Mad2l1bp (MAD2L1 binding protein) in Rattus norvegicus

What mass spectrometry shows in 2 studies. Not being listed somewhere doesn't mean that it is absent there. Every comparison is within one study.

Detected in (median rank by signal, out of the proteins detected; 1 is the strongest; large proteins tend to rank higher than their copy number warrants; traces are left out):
heart primordium  no. 4400 of 7200 (1 study)
primitive heart tube  no. 4800 of 7100 (1 study)
INS-1E cells  no. 6600 of 10000 (1 study)

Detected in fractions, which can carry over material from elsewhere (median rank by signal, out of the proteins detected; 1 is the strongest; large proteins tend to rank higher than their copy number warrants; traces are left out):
INS-1E cells, nucleus  no. 2400 of 9300 (1 study)

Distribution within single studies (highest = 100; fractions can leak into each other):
fractions of INS-1E cells: nucleus 100, whole 11, cytoplasm 11, membranes 4

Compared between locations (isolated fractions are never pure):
nucleus vs total lysate — Rattus norvegicus INS-1E cells — 8.6x higher (n=3)